TWF2 Twinfilin actin binding protein 2 in Macaca fascicularis [A0A2K5URU5]

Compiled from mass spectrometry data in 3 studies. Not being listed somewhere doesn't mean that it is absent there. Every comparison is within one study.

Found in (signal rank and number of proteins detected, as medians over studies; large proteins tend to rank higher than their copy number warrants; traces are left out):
• cerebral cortex: rank 660 of 5300 (1 study)
• spinal cord: rank 870 of 5200 (1 study)
• liver: rank 1500 of 4300 (1 study)

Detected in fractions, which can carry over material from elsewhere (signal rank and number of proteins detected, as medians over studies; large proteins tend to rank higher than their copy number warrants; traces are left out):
• cerebral cortex, synaptosomes: rank 1900 of 7900 (1 study)